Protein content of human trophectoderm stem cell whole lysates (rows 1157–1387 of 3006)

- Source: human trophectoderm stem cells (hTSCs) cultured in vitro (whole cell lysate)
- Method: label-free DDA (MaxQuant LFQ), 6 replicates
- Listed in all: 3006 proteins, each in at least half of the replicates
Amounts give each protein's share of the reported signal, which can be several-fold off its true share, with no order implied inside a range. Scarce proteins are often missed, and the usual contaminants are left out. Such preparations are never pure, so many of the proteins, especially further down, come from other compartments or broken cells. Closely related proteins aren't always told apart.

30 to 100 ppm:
{"gene": "ACAA1", "protein": "3-ketoacyl-CoA thiolase, peroxisomal", "known location": "peroxisome"}
{"gene": "ACADM", "protein": "Medium-chain specific acyl-CoA dehydrogenase, mitochondrial", "known location": "mitochondrion"}
{"gene": "ACIN1", "protein": "Apoptotic chromatin condensation inducer in the nucleus", "known location": "nucleus and nucleoplasm"}
{"gene": "ACOX1", "protein": "Peroxisomal acyl-coenzyme A oxidase 1", "known location": "peroxisome"}
{"gene": "ACTL6A", "protein": "Actin-like protein 6A", "known location": "nucleus"}
{"gene": "ADAM10", "protein": "Disintegrin and metalloproteinase domain-containing protein 10", "known location": "cell membrane and Golgi"}
{"gene": "ADAMTS1", "protein": "A disintegrin and metalloproteinase with thrombospondin motifs 1", "known location": "secreted and extracellular space"}
{"gene": "ADSS2", "protein": "Adenylosuccinate synthetase isozyme 2", "known location": "cytoplasm and mitochondrion"}
{"gene": "AK1", "protein": "Adenylate kinase isoenzyme 1", "known location": "cytoplasm"}
{"gene": "AK3", "protein": "GTP:AMP phosphotransferase AK3, mitochondrial", "known location": "mitochondrion"}
{"gene": "AKAP13", "protein": "A-kinase anchor protein 13", "known location": "cytoplasm and cytosol"}
{"gene": "AKR1B1", "protein": "Aldo-keto reductase family 1 member B1", "known location": "cytoplasm"}
{"gene": "AKR1C1/AKR1C2", "protein": "Aldo-keto reductase family 1 member C1", "known location": "cytoplasm and cytosol"}
{"gene": "AKR7A2", "protein": "Aflatoxin B1 aldehyde reductase member 2", "known location": "mitochondrion and Golgi"}
{"gene": "ANKFY1", "protein": "Rabankyrin-5", "known location": "cytoplasm and endosome membrane"}
{"gene": "ANLN", "protein": "Anillin", "known location": "nucleus and cytoplasm"}
{"gene": "AP1G1", "protein": "AP-1 complex subunit gamma-1", "known location": "Golgi and cytoplasmic vesicle"}
{"gene": "ARFIP1", "protein": "Arfaptin-1", "known location": "Golgi"}
{"gene": "ARPC5L", "protein": "Actin-related protein 2/3 complex subunit 5-like protein", "known location": "cytoplasm and cytoskeleton"}
{"gene": "ATP6V0D1", "protein": "V-type proton ATPase subunit d 1", "known location": "membrane and lysosome"}
{"gene": "BCLAF1", "protein": "Bcl-2-associated transcription factor 1", "known location": "cytoplasm and nucleus"}
{"gene": "BTF3L4", "protein": "Transcription factor BTF3 homolog 4", "known location": ""}
{"gene": "CAMK2G", "protein": "Calcium/calmodulin-dependent protein kinase type II subunit gamma", "known location": "sarcoplasmic reticulum membrane"}
{"gene": "CAP2", "protein": "Adenylyl cyclase-associated protein 2", "known location": "cell membrane"}
{"gene": "CAT", "protein": "Catalase", "known location": "peroxisome"}
{"gene": "CCDC50", "protein": "Coiled-coil domain-containing protein 50", "known location": "cytoplasm"}
{"gene": "CD81", "protein": "CD81 antigen", "known location": "cell membrane and basolateral cell membrane"}
{"gene": "CERS2", "protein": "Ceramide synthase 2", "known location": "endoplasmic reticulum"}
{"gene": "CHCHD3", "protein": "MICOS complex subunit MIC19", "known location": "mitochondrion and cytoplasm"}
{"gene": "CHMP5", "protein": "Charged multivesicular body protein 5", "known location": "cytoplasm and cytosol"}
{"gene": "CHTOP", "protein": "Chromatin target of PRMT1 protein", "known location": "nucleus and nucleolus"}
{"gene": "CLTA", "protein": "Clathrin light chain A", "known location": "cytoplasmic vesicle membrane and membrane"}
{"gene": "CNOT1", "protein": "CCR4-NOT transcription complex subunit 1", "known location": "cytoplasm and p-body"}
{"gene": "COPS6", "protein": "COP9 signalosome complex subunit 6", "known location": "nucleus and cytoplasm"}
{"gene": "COX5A", "protein": "Cytochrome c oxidase subunit 5A, mitochondrial", "known location": "mitochondrion"}
{"gene": "CPD", "protein": "Carboxypeptidase D", "known location": "cell membrane"}
{"gene": "CPNE1", "protein": "Copine-1", "known location": "nucleus and cytoplasm"}
{"gene": "CPOX", "protein": "Oxygen-dependent coproporphyrinogen-III oxidase, mitochondrial", "known location": "mitochondrion"}
{"gene": "CPSF6", "protein": "Cleavage and polyadenylation specificity factor subunit 6", "known location": "nucleus and nucleoplasm"}
{"gene": "CPT2", "protein": "Carnitine O-palmitoyltransferase 2, mitochondrial", "known location": "mitochondrion"}
{"gene": "CRK", "protein": "Adapter molecule crk", "known location": "cytoplasm and cell membrane"}
{"gene": "CRKL", "protein": "Crk-like protein", "known location": ""}
{"gene": "CRTAP", "protein": "Cartilage-associated protein", "known location": "secreted and extracellular space"}
{"gene": "CSNK2A1/CSNK2A3", "protein": "Casein kinase II subunit alpha", "known location": "nucleus"}
{"gene": "CUL3", "protein": "Cullin-3", "known location": "nucleus and Golgi"}
{"gene": "CYCS", "protein": "Cytochrome c", "known location": "mitochondrion"}
{"gene": "CYGB", "protein": "Cytoglobin", "known location": "cytoplasm and nucleus"}
{"gene": "CYP2S1", "protein": "Cytochrome P450 2S1", "known location": "endoplasmic reticulum and microsome membrane"}
{"gene": "CYRIB", "protein": "CYFIP-related Rac1 interactor B", "known location": "membrane and mitochondrion"}
{"gene": "DAB2", "protein": "Disabled homolog 2", "known location": "cytoplasm and cytoplasmic vesicle"}
{"gene": "DDX23", "protein": "Probable ATP-dependent RNA helicase DDX23", "known location": "nucleus and chromosome"}
{"gene": "DLD", "protein": "Dihydrolipoyl dehydrogenase, mitochondrial", "known location": "mitochondrion and nucleus"}
{"gene": "DNAJB1", "protein": "DnaJ homolog subfamily B member 1", "known location": "cytoplasm and nucleus"}
{"gene": "DNAJC13", "protein": "DnaJ homolog subfamily C member 13", "known location": "early endosome and early endosome membrane"}
{"gene": "DNMT1", "protein": "DNA (cytosine-5)-methyltransferase 1", "known location": "nucleus"}
{"gene": "DOCK7", "protein": "Dedicator of cytokinesis protein 7", "known location": "cell projection and axon"}
{"gene": "DRG1", "protein": "Developmentally-regulated GTP-binding protein 1", "known location": "nucleus and cytoplasm"}
{"gene": "DST", "protein": "Dystonin", "known location": "cytoplasm and cytoskeleton"}
{"gene": "DUSP3", "protein": "Dual specificity protein phosphatase 3", "known location": "nucleus and cytoplasm"}
{"gene": "DYNC1LI2", "protein": "Cytoplasmic dynein 1 light intermediate chain 2", "known location": "cytoplasm and cytoskeleton"}
{"gene": "DYNLRB1/DYNLRB2", "protein": "Dynein light chain roadblock-type 1", "known location": "cytoplasm and cytoskeleton"}
{"gene": "EBNA1BP2", "protein": "Probable rRNA-processing protein EBP2", "known location": "nucleus and nucleolus"}
{"gene": "EIF2B2", "protein": "Translation initiation factor eIF2B subunit beta", "known location": "cytoplasm and cytosol"}
{"gene": "EIF4E", "protein": "Eukaryotic translation initiation factor 4E", "known location": "cytoplasm and p-body"}
{"gene": "EML4", "protein": "Echinoderm microtubule-associated protein-like 4", "known location": "cytoplasm and cytoskeleton"}
{"gene": "EPS15L1", "protein": "Epidermal growth factor receptor substrate 15-like 1", "known location": "cell membrane and nucleus"}
{"gene": "ERAP2", "protein": "Endoplasmic reticulum aminopeptidase 2", "known location": "endoplasmic reticulum"}
{"gene": "ERC1", "protein": "ELKS/Rab6-interacting/CAST family member 1", "known location": "cytoplasm and cytoskeleton"}
{"gene": "ESYT2", "protein": "Extended synaptotagmin-2", "known location": "cell membrane and endoplasmic reticulum"}
{"gene": "EXOC7", "protein": "Exocyst complex component 7", "known location": "cytoplasm and cytosol"}
{"gene": "FADS2", "protein": "Acyl-CoA 6-desaturase", "known location": "endoplasmic reticulum"}
{"gene": "FAF2", "protein": "FAS-associated factor 2", "known location": "cytoplasm and lipid droplet"}
{"gene": "FDFT1", "protein": "Squalene synthase", "known location": "endoplasmic reticulum"}
{"gene": "FEN1", "protein": "Flap endonuclease 1", "known location": "nucleus and nucleolus"}
{"gene": "GBE1", "protein": "1,4-alpha-glucan-branching enzyme", "known location": ""}
{"gene": "GBF1", "protein": "Golgi-specific brefeldin A-resistance guanine nucleotide exchange factor 1", "known location": "Golgi and endoplasmic reticulum"}
{"gene": "GBP1", "protein": "Guanylate-binding protein 1", "known location": "cytoplasmic vesicle membrane and Golgi"}
{"gene": "GJA1", "protein": "Gap junction alpha-1 protein", "known location": "cell membrane and cell junction"}
{"gene": "GK/GK3", "protein": "Glycerol kinase", "known location": "mitochondrion and nucleus"}
{"gene": "GLB1", "protein": "Beta-galactosidase", "known location": "lysosome and cytoplasm"}
{"gene": "GLG1", "protein": "Golgi apparatus protein 1", "known location": "Golgi and cytoplasm"}
{"gene": "GMPPB", "protein": "Mannose-1-phosphate guanylyltransferase catalytic subunit beta", "known location": "cytoplasm"}
{"gene": "GNA11", "protein": "Guanine nucleotide-binding protein subunit alpha-11", "known location": "cell membrane and cytoplasm"}
{"gene": "GNB1", "protein": "Guanine nucleotide-binding protein G(I)/G(S)/G(T) subunit beta-1", "known location": ""}
{"gene": "GNB2", "protein": "Guanine nucleotide-binding protein G(I)/G(S)/G(T) subunit beta-2", "known location": "cytoplasm and perinuclear region"}
{"gene": "GNL3", "protein": "Guanine nucleotide-binding protein-like 3", "known location": "nucleus and nucleolus"}
{"gene": "GOLGA4", "protein": "Golgin subfamily A member 4", "known location": "cytoplasm and Golgi"}
{"gene": "GPD2", "protein": "Glycerol-3-phosphate dehydrogenase, mitochondrial", "known location": "mitochondrion"}
{"gene": "GSDME", "protein": "Gasdermin-E", "known location": "cell membrane and cytoplasm"}
{"gene": "GSS", "protein": "Glutathione synthetase", "known location": ""}
{"gene": "GTF2F1", "protein": "General transcription factor IIF subunit 1", "known location": "nucleus"}
{"gene": "GTF2I", "protein": "General transcription factor II-I", "known location": "cytoplasm and nucleus"}
{"gene": "H2AZ2/H2AZ1", "protein": "Histone H2A.V", "known location": "nucleus and chromosome"}
{"gene": "HAT1", "protein": "Histone acetyltransferase type B catalytic subunit", "known location": "nucleus and mitochondrion"}
{"gene": "HEBP1", "protein": "Heme-binding protein 1", "known location": "cytoplasm"}
{"gene": "HEBP2", "protein": "Heme-binding protein 2", "known location": "cytoplasm and mitochondrion"}
{"gene": "HIBADH", "protein": "3-hydroxyisobutyrate dehydrogenase, mitochondrial", "known location": "mitochondrion"}
{"gene": "HPCAL1", "protein": "Hippocalcin-like protein 1", "known location": "membrane"}
{"gene": "HPRT1", "protein": "Hypoxanthine-guanine phosphoribosyltransferase", "known location": "cytoplasm"}
{"gene": "IDE", "protein": "Insulin-degrading enzyme", "known location": "cytoplasm and cytosol"}
{"gene": "JUP", "protein": "Junction plakoglobin", "known location": "cell junction and adherens junction"}
{"gene": "KIFBP", "protein": "KIF-binding protein", "known location": "cytoplasm and cytoskeleton"}
{"gene": "KPNA4", "protein": "Importin subunit alpha-3", "known location": "cytoplasm and nucleus"}
{"gene": "KPNA6/KPNA5", "protein": "Importin subunit alpha-7", "known location": ""}
{"gene": "LBR", "protein": "Delta(14)-sterol reductase LBR", "known location": "nucleus and endoplasmic reticulum"}
{"gene": "LNPEP", "protein": "Leucyl-cystinyl aminopeptidase", "known location": "cell membrane and secreted"}
{"gene": "LOX", "protein": "Protein-lysine 6-oxidase", "known location": "secreted and extracellular space"}
{"gene": "LSM2", "protein": "U6 snRNA-associated Sm-like protein LSm2", "known location": "nucleus"}
{"gene": "LUC7L2", "protein": "Putative RNA-binding protein Luc7-like 2", "known location": "nucleus and nucleoplasm"}
{"gene": "MANBA", "protein": "Beta-mannosidase", "known location": "lysosome"}
{"gene": "MAP1LC3B/MAP1LC3B2/MAP1LC3A", "protein": "Microtubule-associated protein 1 light chain 3 beta", "known location": "cytoplasmic vesicle and autophagosome membrane"}
{"gene": "MBOAT7", "protein": "Membrane-bound acylglycerophosphatidylinositol O-acyltransferase MBOAT7", "known location": "endoplasmic reticulum"}
{"gene": "MCM4", "protein": "DNA replication licensing factor MCM4", "known location": "nucleus and chromosome"}
{"gene": "ME2", "protein": "NAD-dependent malic enzyme, mitochondrial", "known location": "mitochondrion"}
{"gene": "MGST1", "protein": "Microsomal glutathione S-transferase 1", "known location": "endoplasmic reticulum and mitochondrion"}
{"gene": "MKI67", "protein": "Proliferation marker protein Ki-67", "known location": "chromosome and nucleus"}
{"gene": "MOB1A", "protein": "MOB kinase activator 1A", "known location": ""}
{"gene": "MPI", "protein": "Mannose-6-phosphate isomerase", "known location": "cytoplasm"}
{"gene": "MPRIP", "protein": "Myosin phosphatase Rho-interacting protein", "known location": "cytoplasm and cytoskeleton"}
{"gene": "MRC2", "protein": "C-type mannose receptor 2", "known location": "membrane"}
{"gene": "MRPS22", "protein": "Small ribosomal subunit protein mS22", "known location": "mitochondrion"}
{"gene": "MRTO4", "protein": "mRNA turnover protein 4 homolog", "known location": "nucleus and nucleolus"}
{"gene": "MTA2", "protein": "Metastasis-associated protein MTA2", "known location": "nucleus"}
{"gene": "MVD", "protein": "Diphosphomevalonate decarboxylase", "known location": "cytoplasm"}
{"gene": "MYH6", "protein": "Myosin-6", "known location": "cytoplasm and myofibril"}
{"gene": "MYO1B", "protein": "Unconventional myosin-Ib", "known location": ""}
{"gene": "NAGK", "protein": "N-acetyl-D-glucosamine kinase", "known location": ""}
{"gene": "NCBP1", "protein": "Nuclear cap-binding protein subunit 1", "known location": "nucleus and cytoplasm"}
{"gene": "NDUFB9", "protein": "NADH dehydrogenase [ubiquinone] 1 beta subcomplex subunit 9", "known location": "mitochondrion"}
{"gene": "NDUFS3", "protein": "NADH dehydrogenase [ubiquinone] iron-sulfur protein 3, mitochondrial", "known location": "mitochondrion"}
{"gene": "NDUFV1", "protein": "NADH dehydrogenase [ubiquinone] flavoprotein 1, mitochondrial", "known location": "mitochondrion"}
{"gene": "NLN", "protein": "Neurolysin, mitochondrial", "known location": "mitochondrion and cytoplasm"}
{"gene": "NPC1", "protein": "NPC intracellular cholesterol transporter 1", "known location": "late endosome membrane and lysosome"}
{"gene": "NPLOC4", "protein": "Nuclear protein localization protein 4 homolog", "known location": "cytoplasm and cytosol"}
{"gene": "NSUN2", "protein": "RNA cytosine C(5)-methyltransferase NSUN2", "known location": "nucleus and nucleolus"}
{"gene": "NUFIP2", "protein": "FMR1-interacting protein NUFIP2", "known location": "nucleus and cytoplasm"}
{"gene": "NUP205", "protein": "Nuclear pore complex protein Nup205", "known location": "nucleus and nuclear pore complex"}
{"gene": "NUP214", "protein": "Nuclear pore complex protein Nup214", "known location": "nucleus and nuclear pore complex"}
{"gene": "NUTF2", "protein": "Nuclear transport factor 2", "known location": "cytoplasm and cytosol"}
{"gene": "OSBPL3", "protein": "Oxysterol-binding protein-related protein 3", "known location": "endoplasmic reticulum and cytoplasm"}
{"gene": "P3H3", "protein": "Prolyl 3-hydroxylase 3", "known location": "endoplasmic reticulum"}
{"gene": "PABPN1", "protein": "Polyadenylate-binding protein 2", "known location": "nucleus and cytoplasm"}
{"gene": "PAFAH1B2", "protein": "Platelet-activating factor acetylhydrolase IB subunit alpha2", "known location": "cytoplasm"}
{"gene": "PAPSS1", "protein": "Bifunctional 3'-phosphoadenosine 5'-phosphosulfate synthase 1", "known location": ""}
{"gene": "PDCD10", "protein": "Programmed cell death protein 10", "known location": "cytoplasm and Golgi"}
{"gene": "PDHA1", "protein": "Pyruvate dehydrogenase E1 component subunit alpha, somatic form, mitochondrial", "known location": "mitochondrion"}
{"gene": "PDXDC1", "protein": "Pyridoxal-dependent decarboxylase domain-containing protein 1", "known location": ""}
{"gene": "PDXK", "protein": "Pyridoxal kinase", "known location": "cytoplasm and cytosol"}
{"gene": "PGAM5", "protein": "Serine/threonine-protein phosphatase PGAM5, mitochondrial", "known location": "mitochondrion"}
{"gene": "PGM3", "protein": "Phosphoacetylglucosamine mutase", "known location": ""}
{"gene": "PITPNA", "protein": "Phosphatidylinositol transfer protein alpha isoform", "known location": "cytoplasm and nucleus"}
{"gene": "PLAA", "protein": "Phospholipase A-2-activating protein", "known location": "nucleus and cytoplasm"}
{"gene": "PML", "protein": "Protein PML", "known location": "nucleus and nucleoplasm"}
{"gene": "PMM2", "protein": "Phosphomannomutase 2", "known location": "cytoplasm"}
{"gene": "PPAT", "protein": "Amidophosphoribosyltransferase", "known location": ""}
{"gene": "PPP1R14B", "protein": "Protein phosphatase 1 regulatory subunit 14B", "known location": "cytoplasm"}
{"gene": "PRKAR2A", "protein": "cAMP-dependent protein kinase type II-alpha regulatory subunit", "known location": "cytoplasm and cell membrane"}
{"gene": "PRPF3", "protein": "U4/U6 small nuclear ribonucleoprotein Prp3", "known location": "nucleus"}
{"gene": "PRPF6", "protein": "Pre-mRNA-processing factor 6", "known location": "nucleus and nucleoplasm"}
{"gene": "PRRC2A", "protein": "Protein PRRC2A", "known location": "cytoplasm and nucleus"}
{"gene": "PSMB5", "protein": "Proteasome subunit beta type-5", "known location": "cytoplasm and nucleus"}
{"gene": "PSMB9", "protein": "Proteasome subunit beta type-9", "known location": "cytoplasm and nucleus"}
{"gene": "PSMD8", "protein": "26S proteasome non-ATPase regulatory subunit 8", "known location": ""}
{"gene": "PTRH2", "protein": "Peptidyl-tRNA hydrolase 2, mitochondrial", "known location": "mitochondrion"}
{"gene": "PYCR1", "protein": "Pyrroline-5-carboxylate reductase 1, mitochondrial", "known location": "mitochondrion"}
{"gene": "QDPR", "protein": "Dihydropteridine reductase", "known location": ""}
{"gene": "RAB34", "protein": "Ras-related protein Rab-34", "known location": "cytoplasm and Golgi"}
{"gene": "RAB3GAP2", "protein": "Rab3 GTPase-activating protein non-catalytic subunit", "known location": "cytoplasm and endoplasmic reticulum"}
{"gene": "RHOA", "protein": "Transforming protein RhoA", "known location": "cell membrane and cytoplasm"}
{"gene": "RO60", "protein": "RNA-binding protein RO60", "known location": "cytoplasm"}
{"gene": "RPL18A", "protein": "Large ribosomal subunit protein eL20", "known location": "cytoplasm"}
{"gene": "RPL38", "protein": "Large ribosomal subunit protein eL38", "known location": "cytoplasm"}
{"gene": "RRM1", "protein": "Ribonucleoside-diphosphate reductase large subunit", "known location": "cytoplasm"}
{"gene": "RSU1", "protein": "Ras suppressor protein 1", "known location": ""}
{"gene": "RTRAF", "protein": "RNA transcription, translation and transport factor protein", "known location": "nucleus and cytoplasm"}
{"gene": "S100A13", "protein": "Protein S100-A13", "known location": "cytoplasm and secreted"}
{"gene": "SCAMP1", "protein": "Secretory carrier-associated membrane protein 1", "known location": "Golgi and recycling endosome membrane"}
{"gene": "SCRN1", "protein": "Secernin-1", "known location": "cytoplasm"}
{"gene": "SDF4", "protein": "45 kDa calcium-binding protein", "known location": "Golgi and cytoplasm"}
{"gene": "SERPINB1", "protein": "Leukocyte elastase inhibitor", "known location": "secreted and cytoplasm"}
{"gene": "SKIC8", "protein": "Superkiller complex protein 8", "known location": "nucleus and cytoplasm"}
{"gene": "SLC25A1", "protein": "Tricarboxylate transport protein, mitochondrial", "known location": "mitochondrion"}
{"gene": "SLC2A1", "protein": "Solute carrier family 2, facilitated glucose transporter member 1", "known location": "cell membrane and melanosome"}
{"gene": "SMARCA5", "protein": "SWI/SNF-related matrix-associated actin-dependent regulator of chromatin subfamily A member 5", "known location": "nucleus and chromosome"}
{"gene": "SMC1A", "protein": "Structural maintenance of chromosomes protein 1A", "known location": "nucleus and chromosome"}
{"gene": "SMCHD1", "protein": "Structural maintenance of chromosomes flexible hinge domain-containing protein 1", "known location": "chromosome"}
{"gene": "SNRPE", "protein": "Small nuclear ribonucleoprotein E", "known location": "cytoplasm and cytosol"}
{"gene": "SNRPN/SNRPB", "protein": "Small nuclear ribonucleoprotein-associated protein N", "known location": "nucleus"}
{"gene": "SNX3", "protein": "Sorting nexin-3", "known location": "early endosome and cytoplasmic vesicle"}
{"gene": "SNX9", "protein": "Sorting nexin-9", "known location": "cytoplasmic vesicle membrane and cell membrane"}
{"gene": "SPCS2", "protein": "Signal peptidase complex subunit 2", "known location": "endoplasmic reticulum"}
{"gene": "SRSF11", "protein": "Serine/arginine-rich splicing factor 11", "known location": "nucleus"}
{"gene": "STT3B", "protein": "Dolichyl-diphosphooligosaccharide--protein glycosyltransferase subunit STT3B", "known location": "endoplasmic reticulum"}
{"gene": "STX12", "protein": "Syntaxin-12", "known location": "endosome membrane and Golgi"}
{"gene": "SUN2", "protein": "SUN domain-containing protein 2", "known location": "nucleus and endosome membrane"}
{"gene": "TAX1BP3", "protein": "Tax1-binding protein 3", "known location": "cytoplasm and nucleus"}
{"gene": "TBL2", "protein": "Transducin beta-like protein 2", "known location": ""}
{"gene": "TCOF1", "protein": "Treacle protein", "known location": "nucleus and nucleolus"}
{"gene": "TGFB1I1", "protein": "Transforming growth factor beta-1-induced transcript 1 protein", "known location": "cell junction and focal adhesion"}
{"gene": "THOP1", "protein": "Thimet oligopeptidase", "known location": "cytoplasm"}
{"gene": "TIGAR", "protein": "Fructose-2,6-bisphosphatase TIGAR", "known location": "cytoplasm and nucleus"}
{"gene": "TIMM44", "protein": "Mitochondrial import inner membrane translocase subunit TIM44", "known location": "mitochondrion"}
{"gene": "TMEM214", "protein": "Transmembrane protein 214", "known location": "endoplasmic reticulum"}
{"gene": "TMEM33", "protein": "Transmembrane protein 33", "known location": "endoplasmic reticulum and melanosome"}
{"gene": "TPBG", "protein": "Trophoblast glycoprotein", "known location": "cell membrane"}
{"gene": "TRIOBP", "protein": "TRIO and F-actin-binding protein", "known location": "nucleus and cytoplasm"}
{"gene": "TRIP12", "protein": "E3 ubiquitin-protein ligase TRIP12", "known location": ""}
{"gene": "TRIP6", "protein": "Thyroid receptor-interacting protein 6", "known location": "cytoplasm and cytoskeleton"}
{"gene": "TRPA1", "protein": "Transient receptor potential cation channel subfamily A member 1", "known location": "cell membrane"}
{"gene": "TSFM", "protein": "Elongation factor Ts, mitochondrial", "known location": "mitochondrion"}
{"gene": "TSN", "protein": "Translin", "known location": "cytoplasm and nucleus"}
{"gene": "TST", "protein": "Thiosulfate sulfurtransferase", "known location": "mitochondrion"}
{"gene": "TTLL12", "protein": "Tubulin--tyrosine ligase-like protein 12", "known location": "cytoplasm and midbody"}
{"gene": "TUBB1", "protein": "Tubulin beta-1 chain", "known location": "cytoplasm and cytoskeleton"}
{"gene": "UBA2", "protein": "SUMO-activating enzyme subunit 2", "known location": "cytoplasm and nucleus"}
{"gene": "UBA5", "protein": "Ubiquitin-like modifier-activating enzyme 5", "known location": "cytoplasm and nucleus"}
{"gene": "UBAP2", "protein": "Ubiquitin-associated protein 2", "known location": "nucleus and chromosome"}
{"gene": "UBE2I", "protein": "SUMO-conjugating enzyme UBC9", "known location": "nucleus and cytoplasm"}
{"gene": "UBE2K", "protein": "Ubiquitin-conjugating enzyme E2 K", "known location": "cytoplasm"}
{"gene": "UBXN1", "protein": "UBX domain-containing protein 1", "known location": "cytoplasm"}
{"gene": "UCHL5", "protein": "Ubiquitin carboxyl-terminal hydrolase isozyme L5", "known location": "cytoplasm and nucleus"}
{"gene": "UFL1", "protein": "E3 UFM1-protein ligase 1", "known location": "endoplasmic reticulum and cytoplasm"}
{"gene": "UMPS", "protein": "Uridine 5'-monophosphate synthase", "known location": ""}
{"gene": "UNC45A", "protein": "Protein unc-45 homolog A", "known location": "cytoplasm and perinuclear region"}
{"gene": "USP7", "protein": "Ubiquitin carboxyl-terminal hydrolase 7", "known location": "nucleus and cytoplasm"}
{"gene": "USP9X", "protein": "Ubiquitin carboxyl-terminal hydrolase 9X", "known location": "cytoplasm and cytosol"}
{"gene": "UTRN", "protein": "Utrophin", "known location": "postsynaptic cell membrane and cytoplasm"}
{"gene": "WASHC2A", "protein": "WASH complex subunit 2A", "known location": "early endosome membrane and cell membrane"}
{"gene": "YIF1B", "protein": "Protein YIF1B", "known location": "endoplasmic reticulum and Golgi"}
{"gene": "YTHDF3", "protein": "YTH domain-containing family protein 3", "known location": "cytoplasm and cytosol"}
{"gene": "ZMPSTE24", "protein": "CAAX prenyl protease 1 homolog", "known location": "endoplasmic reticulum and nucleus"}